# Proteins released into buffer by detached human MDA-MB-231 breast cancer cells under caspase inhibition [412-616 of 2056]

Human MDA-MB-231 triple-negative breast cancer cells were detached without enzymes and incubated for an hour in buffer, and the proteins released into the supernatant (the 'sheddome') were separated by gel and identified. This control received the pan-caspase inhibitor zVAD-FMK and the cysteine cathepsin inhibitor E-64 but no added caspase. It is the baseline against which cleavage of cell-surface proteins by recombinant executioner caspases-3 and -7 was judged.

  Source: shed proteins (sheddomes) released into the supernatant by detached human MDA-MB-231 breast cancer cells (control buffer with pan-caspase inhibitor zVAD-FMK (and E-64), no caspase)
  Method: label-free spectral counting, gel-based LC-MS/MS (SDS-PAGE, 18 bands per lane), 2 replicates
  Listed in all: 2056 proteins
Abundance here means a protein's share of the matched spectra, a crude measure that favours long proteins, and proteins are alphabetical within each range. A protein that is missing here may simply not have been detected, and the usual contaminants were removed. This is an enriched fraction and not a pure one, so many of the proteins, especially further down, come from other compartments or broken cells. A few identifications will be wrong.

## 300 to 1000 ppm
  ACTA1/ACTC1/ACTG2/…, Actin, alpha skeletal muscle — annotated in: cytoplasm and cytoskeleton
  ACTR2, Actin-related protein 2 — annotated in: cytoplasm and cytoskeleton
  ADH5, Alcohol dehydrogenase class-3 — annotated in: cytoplasm
  ADSL, Adenylosuccinate lyase
  AIMP1, Aminoacyl tRNA synthase complex-interacting multifunctional protein 1 — annotated in: nucleus and cytoplasm
  AIMP2, Aminoacyl tRNA synthase complex-interacting multifunctional protein 2 — annotated in: cytoplasm and cytosol
  AK1, Adenylate kinase isoenzyme 1 — annotated in: cytoplasm
  AKR1B1, Aldo-keto reductase family 1 member B1 — annotated in: cytoplasm
  ALCAM, CD166 antigen — annotated in: cell membrane and cell projection
  ALDH7A1, Alpha-aminoadipic semialdehyde dehydrogenase — annotated in: cytoplasm and cytosol
  ANP32E, Acidic leucine-rich nuclear phosphoprotein 32 family member E — annotated in: cytoplasm and nucleus
  ANXA11, Annexin A11 — annotated in: cytoplasm and melanosome
  AP1G1, AP-1 complex subunit gamma-1 — annotated in: Golgi and cytoplasmic vesicle
  AP2A1, AP-2 complex subunit alpha-1 — annotated in: cell membrane and membrane
  AP3B1, AP-3 complex subunit beta-1 — annotated in: cytoplasmic vesicle and clathrin-coated vesicle membrane
  APEH, Acylamino-acid-releasing enzyme — annotated in: cytoplasm
  API5, Apoptosis inhibitor 5 — annotated in: nucleus and cytoplasm
  ARFGEF2, Brefeldin A-inhibited guanine nucleotide-exchange protein 2 — annotated in: cytoplasm and membrane
  ARHGAP35, Rho GTPase-activating protein 35 — annotated in: cytoplasm and cytoskeleton
  ARHGAP5, Rho GTPase-activating protein 5 — annotated in: cytoplasm and cell membrane
  ARPC2, Actin-related protein 2/3 complex subunit 2 — annotated in: cytoplasm and cytoskeleton
  ATP6V1A, V-type proton ATPase catalytic subunit A — annotated in: cytoplasm and cytosol
  BLVRA, Biliverdin reductase A — annotated in: cytoplasm and cytosol
  BLVRB, Flavin reductase (NADPH) — annotated in: cytoplasm
  BPNT1, 3'(2'),5'-bisphosphate nucleotidase 1
  BTF3, Transcription factor BTF3 — annotated in: cytoplasm and nucleus
  CALR, Calreticulin — annotated in: endoplasmic reticulum and cytoplasm
  CAP2, Adenylyl cyclase-associated protein 2 — annotated in: cell membrane
  CAPZA2, F-actin-capping protein subunit alpha-2
  CAPZB, F-actin-capping protein subunit beta — annotated in: cytoplasm and cytoskeleton
  CBX3, Chromobox protein homolog 3 — annotated in: nucleus
  CCAR1, Cell division cycle and apoptosis regulator protein 1 — annotated in: cytoplasm and perinuclear region
  CDC37, Hsp90 co-chaperone Cdc37 — annotated in: cytoplasm
  CDK1, Cyclin-dependent kinase 1 — annotated in: nucleus and cytoplasm
  COPE, Coatomer subunit epsilon — annotated in: cytoplasm and Golgi
  COPG2, Coatomer subunit gamma-2 — annotated in: cytoplasm and cytosol
  COPS3, COP9 signalosome complex subunit 3 — annotated in: cytoplasm and nucleus
  COTL1, Coactosin-like protein — annotated in: cytoplasm and cytoskeleton
  CRK, Adapter molecule crk — annotated in: cytoplasm and cell membrane
  CSDE1, Cold shock domain-containing protein E1 — annotated in: cytoplasm and stress granule
  CSRP1, Cysteine and glycine-rich protein 1 — annotated in: nucleus
  CUTA, Protein CutA
  DCTN2, Dynactin subunit 2 — annotated in: cytoplasm and cytoskeleton
  DDAH1, N(G),N(G)-dimethylarginine dimethylaminohydrolase 1
  DDX17, Probable ATP-dependent RNA helicase DDX17 — annotated in: nucleus and nucleolus
  DDX3X/DDX3Y, ATP-dependent RNA helicase DDX3X — annotated in: cell membrane and nucleus
  DLG1, Disks large homolog 1 — annotated in: cell membrane and basolateral cell membrane
  DSTN, Destrin
  EEF1B2, Elongation factor 1-beta
  EFTUD2, 116 kDa U5 small nuclear ribonucleoprotein component — annotated in: nucleus
  EIF3I, Eukaryotic translation initiation factor 3 subunit I — annotated in: cytoplasm
  EIF4A3, Eukaryotic initiation factor 4A-III — annotated in: nucleus and cytoplasm
  EIF4H, Eukaryotic translation initiation factor 4H — annotated in: cytoplasm and perinuclear region
  EML4, Echinoderm microtubule-associated protein-like 4 — annotated in: cytoplasm and cytoskeleton
  ENOPH1, Enolase-phosphatase E1 — annotated in: cytoplasm and nucleus
  EPS8L2, Epidermal growth factor receptor kinase substrate 8-like protein 2 — annotated in: cytoplasm and cell projection
  FABP5, Fatty acid-binding protein 5 — annotated in: cytoplasm and nucleus
  FARSA, Phenylalanine--tRNA ligase alpha subunit — annotated in: cytoplasm
  FEN1, Flap endonuclease 1 — annotated in: nucleus and nucleolus
  FRYL, Protein furry homolog-like
  GALE, UDP-glucose 4-epimerase
  GAPVD1, GTPase-activating protein and VPS9 domain-containing protein 1 — annotated in: membrane and endosome
  GDI1, Rab GDP dissociation inhibitor alpha — annotated in: cytoplasm and Golgi
  GET3, ATPase GET3 — annotated in: cytoplasm and endoplasmic reticulum
  GLTP, Glycolipid transfer protein — annotated in: cytoplasm
  GSS, Glutathione synthetase
  GSTM3, Glutathione S-transferase Mu 3 — annotated in: cytoplasm
  HCFC1, Host cell factor 1 — annotated in: cytoplasm and nucleus
  HDGF, Hepatoma-derived growth factor — annotated in: nucleus and cytoplasm
  HNRNPC/HNRNPCL1, Heterogeneous nuclear ribonucleoproteins C1/C2 — annotated in: nucleus
  HNRNPL, Heterogeneous nuclear ribonucleoprotein L — annotated in: nucleus and nucleoplasm
  HYOU1, Hypoxia up-regulated protein 1 — annotated in: endoplasmic reticulum
  IDE, Insulin-degrading enzyme — annotated in: cytoplasm and cytosol
  IDH1, Isocitrate dehydrogenase [NADP] cytoplasmic — annotated in: cytoplasm and cytosol
  INF2, Inverted formin-2 — annotated in: cytoplasm and perinuclear region
  INPPL1, Phosphatidylinositol 3,4,5-trisphosphate 5-phosphatase 2 — annotated in: cytoplasm and cytosol
  ITGA2, Integrin alpha-2 — annotated in: membrane
  ITGB1, Integrin beta-1 — annotated in: cell membrane and cell projection
  KIFBP, KIF-binding protein — annotated in: cytoplasm and cytoskeleton
  KLC1, Kinesin light chain 1 — annotated in: cell projection and growth cone
  LARP1, La-related protein 1 — annotated in: cytoplasm and cytoplasmic granule
  LMNA, Prelamin-A/C — annotated in: nucleus and nucleoplasm
  LRRC47, Leucine-rich repeat-containing protein 47
  MAPK1, Mitogen-activated protein kinase 1 — annotated in: cytoplasm and cytoskeleton
  MCM2, DNA replication licensing factor MCM2 — annotated in: nucleus and chromosome
  MCM3, DNA replication licensing factor MCM3 — annotated in: nucleus and chromosome
  MCM4, DNA replication licensing factor MCM4 — annotated in: nucleus and chromosome
  MCM6, DNA replication licensing factor MCM6 — annotated in: nucleus and chromosome
  MCTS1, Malignant T-cell-amplified sequence 1 — annotated in: cytoplasm
  MYL12A/MYL12B, Myosin regulatory light chain 12A
  MYO18A, Unconventional myosin-XVIIIa — annotated in: Golgi and cytoplasm
  NAA25, N-alpha-acetyltransferase 25, NatB auxiliary subunit — annotated in: cytoplasm
  NAP1L4, Nucleosome assembly protein 1-like 4 — annotated in: nucleus and cytoplasm
  NCAPH, Condensin complex subunit 2 — annotated in: nucleus and cytoplasm
  NIBAN1, Protein Niban 1 — annotated in: cytoplasm and membrane
  NRBP1, Nuclear receptor-binding protein — annotated in: cytoplasm and cell cortex
  NSF, Vesicle-fusing ATPase — annotated in: cytoplasm
  NUDT5, ADP-sugar pyrophosphatase — annotated in: nucleus
  NUTF2, Nuclear transport factor 2 — annotated in: cytoplasm and cytosol
  OGT, UDP-N-acetylglucosamine--peptide N-acetylglucosaminyltransferase 110 kDa subunit — annotated in: nucleus and cytoplasm
  OTUB1, Ubiquitin thioesterase OTUB1 — annotated in: cytoplasm
  PAFAH1B1, Platelet-activating factor acetylhydrolase IB subunit beta — annotated in: cytoplasm and cytoskeleton
  PAFAH1B2, Platelet-activating factor acetylhydrolase IB subunit alpha2 — annotated in: cytoplasm
  PAK2, Serine/threonine-protein kinase PAK 2 — annotated in: cytoplasm and nucleus
  PALM2AKAP2, PALM2-AKAP2 fusion protein — annotated in: apical cell membrane
  PDLIM1, PDZ and LIM domain protein 1 — annotated in: cytoplasm and cytoskeleton
  PEA15, Astrocytic phosphoprotein PEA-15 — annotated in: cytoplasm
  PEPD, Xaa-Pro dipeptidase
  PFKL, ATP-dependent 6-phosphofructokinase, liver type — annotated in: cytoplasm
  PFKM, ATP-dependent 6-phosphofructokinase, muscle type — annotated in: cytoplasm
  PICALM, Phosphatidylinositol-binding clathrin assembly protein — annotated in: cell membrane and membrane
  PLAA, Phospholipase A-2-activating protein — annotated in: nucleus and cytoplasm
  PLCB3, 1-phosphatidylinositol 4,5-bisphosphate phosphodiesterase beta-3 — annotated in: cytoplasm and membrane
  PLCG1, 1-phosphatidylinositol 4,5-bisphosphate phosphodiesterase gamma-1 — annotated in: cell projection and lamellipodium
  PLS1, Plastin-1 — annotated in: cytoplasm and cell projection
  PPP2R5D, Serine/threonine-protein phosphatase 2A 56 kDa regulatory subunit delta isoform — annotated in: cytoplasm and nucleus
  PPP4R1, Serine/threonine-protein phosphatase 4 regulatory subunit 1
  PPP6R3, Serine/threonine-protein phosphatase 6 regulatory subunit 3 — annotated in: cytoplasm and nucleus
  PRPF8, Pre-mRNA-processing-splicing factor 8 — annotated in: nucleus
  PRPS1, Ribose-phosphate pyrophosphokinase 1
  PRPSAP2, Phosphoribosyl pyrophosphate synthase-associated protein 2
  PSMA2, Proteasome subunit alpha type-2 — annotated in: cytoplasm and nucleus
  PSMA6, Proteasome subunit alpha type-6 — annotated in: cytoplasm and nucleus
  PSMB6, Proteasome subunit beta type-6 — annotated in: cytoplasm and nucleus
  PSMB7, Proteasome subunit beta type-7 — annotated in: cytoplasm and nucleus
  PSMC3, 26S proteasome regulatory subunit 6A — annotated in: cytoplasm and nucleus
  PSMC4, 26S proteasome regulatory subunit 6B — annotated in: cytoplasm and nucleus
  PSMC5, 26S proteasome regulatory subunit 8 — annotated in: cytoplasm and nucleus
  PSMD5, 26S proteasome non-ATPase regulatory subunit 5
  PSMD6, 26S proteasome non-ATPase regulatory subunit 6
  PSME3, Proteasome activator complex subunit 3 — annotated in: nucleus and cytoplasm
  PTGES3, Prostaglandin E synthase 3 — annotated in: cytoplasm
  PTPN23, Tyrosine-protein phosphatase non-receptor type 23 — annotated in: nucleus and cytoplasm
  RAB14, Ras-related protein Rab-14 — annotated in: recycling endosome and early endosome membrane
  RAB3GAP1, Rab3 GTPase-activating protein catalytic subunit — annotated in: cytoplasm and endoplasmic reticulum
  RAB7A, Ras-related protein Rab-7a — annotated in: cytoplasmic vesicle and phagosome membrane
  RANGAP1, Ran GTPase-activating protein 1 — annotated in: cytoplasm and nucleus
  RBBP7, Histone-binding protein RBBP7 — annotated in: nucleus
  RCC2, Protein RCC2 — annotated in: nucleus and nucleolus
  RDX, Radixin — annotated in: cell membrane and cytoplasm
  RHOA, Transforming protein RhoA — annotated in: cell membrane and cytoplasm
  RIC8A, Chaperone Ric-8A — annotated in: cytoplasm and cell cortex
  RO60, RNA-binding protein RO60 — annotated in: cytoplasm
  ROCK1, Rho-associated protein kinase 1 — annotated in: cytoplasm and cytoskeleton
  RPL10, Large ribosomal subunit protein uL16 — annotated in: cytoplasm
  RPL11, Large ribosomal subunit protein uL5 — annotated in: nucleus and nucleolus
  RPL15, Large ribosomal subunit protein eL15 — annotated in: cytoplasm
  RPL18A, Large ribosomal subunit protein eL20 — annotated in: cytoplasm
  RPL21, Large ribosomal subunit protein eL21 — annotated in: cytoplasm and cytosol
  RPL23, Large ribosomal subunit protein uL14 — annotated in: cytoplasm
  RPL5, Large ribosomal subunit protein uL18 — annotated in: cytoplasm and nucleus
  RPL7, Large ribosomal subunit protein uL30 — annotated in: cytoplasm
  RPL7A, Large ribosomal subunit protein eL8 — annotated in: cytoplasm
  RPL8, Large ribosomal subunit protein uL2 — annotated in: cytoplasm
  RPLP0/RPLP0P6, Large ribosomal subunit protein uL10 — annotated in: nucleus and cytoplasm
  RPRD1B, Regulation of nuclear pre-mRNA domain-containing protein 1B — annotated in: nucleus
  RPS10, Small ribosomal subunit protein eS10 — annotated in: cytoplasm and nucleus
  RPS12, Small ribosomal subunit protein eS12 — annotated in: cytoplasm and nucleus
  RPS13, Small ribosomal subunit protein uS15 — annotated in: cytoplasm and nucleus
  RPS15A, Small ribosomal subunit protein uS8 — annotated in: cytoplasm and nucleus
  RPS5, Small ribosomal subunit protein uS7 — annotated in: cytoplasm and nucleus
  RPS7, Small ribosomal subunit protein eS7 — annotated in: cytoplasm and cytoskeleton
  RPS9, Small ribosomal subunit protein uS4 — annotated in: cytoplasm and nucleus
  RTRAF, RNA transcription, translation and transport factor protein — annotated in: nucleus and cytoplasm
  S100A6, Protein S100-A6 — annotated in: nucleus and cytoplasm
  SCFD1, Sec1 family domain-containing protein 1 — annotated in: cytoplasm and endoplasmic reticulum
  SEC13, Protein SEC13 homolog — annotated in: cytoplasmic vesicle and copii-coated vesicle membrane
  SEC23B, Protein transport protein Sec23B — annotated in: cytoplasmic vesicle and copii-coated vesicle membrane
  SEC24B, Protein transport protein Sec24B — annotated in: cytoplasmic vesicle and copii-coated vesicle membrane
  SEC24C, Protein transport protein Sec24C — annotated in: cytoplasmic vesicle and copii-coated vesicle membrane
  SF1, Splicing factor 1 — annotated in: nucleus
  SH3BGRL3, SH3 domain-binding glutamic acid-rich-like protein 3 — annotated in: cytoplasm and cytosol
  SMCHD1, Structural maintenance of chromosomes flexible hinge domain-containing protein 1 — annotated in: chromosome
  SNRPD1, Small nuclear ribonucleoprotein Sm D1 — annotated in: cytoplasm and cytosol
  SNRPE, Small nuclear ribonucleoprotein E — annotated in: cytoplasm and cytosol
  SOD1, Superoxide dismutase [Cu-Zn] — annotated in: cytoplasm and nucleus
  SORD, Sorbitol dehydrogenase — annotated in: mitochondrion and cell projection
  SRPK1, SRSF protein kinase 1 — annotated in: cytoplasm and nucleus
  STAT1, Signal transducer and activator of transcription 1-alpha/beta — annotated in: cytoplasm and nucleus
  STAT3, Signal transducer and activator of transcription 3 — annotated in: cytoplasm and nucleus
  STXBP2, Syntaxin-binding protein 2
  TBC1D4, TBC1 domain family member 4 — annotated in: cytoplasm
  TCERG1, Transcription elongation regulator 1 — annotated in: nucleus
  TIPRL, TIP41-like protein — annotated in: cytoplasm
  TNPO2, Transportin-2 — annotated in: cytoplasm and nucleus
  TNPO3, Transportin-3 — annotated in: nucleus and cytoplasm
  TPD52L2, Tumor protein D54
  TPT1, Translationally-controlled tumor protein — annotated in: cytoplasm
  TSN, Translin — annotated in: cytoplasm and nucleus
  TSR1, Pre-rRNA-processing protein TSR1 homolog — annotated in: nucleus and nucleolus
  TTLL12, Tubulin--tyrosine ligase-like protein 12 — annotated in: cytoplasm and midbody
  TUBA1C, Tubulin alpha-1C chain — annotated in: cytoplasm and cytoskeleton
  TUBB6, Tubulin beta-6 chain — annotated in: cytoplasm and cytoskeleton
  U2AF2, Splicing factor U2AF 65 kDa subunit — annotated in: nucleus
  UBE3C, Ubiquitin-protein ligase E3C
  UCHL3, Ubiquitin carboxyl-terminal hydrolase isozyme L3 — annotated in: cytoplasm
  UPF1, Regulator of nonsense transcripts 1 — annotated in: cytoplasm and p-body
  UROD, Uroporphyrinogen decarboxylase — annotated in: cytoplasm and cytosol
  USP24, Ubiquitin carboxyl-terminal hydrolase 24
  USP7, Ubiquitin carboxyl-terminal hydrolase 7 — annotated in: nucleus and cytoplasm
  UTRN, Utrophin — annotated in: postsynaptic cell membrane and cytoplasm
  VPS29, Vacuolar protein sorting-associated protein 29 — annotated in: cytoplasm and membrane
  WARS1, Tryptophan--tRNA ligase, cytoplasmic — annotated in: cytoplasm
  XPNPEP1, Xaa-Pro aminopeptidase 1 — annotated in: cytoplasm and cytosol
  YWHAG, 14-3-3 protein gamma — annotated in: cytoplasm and cytosol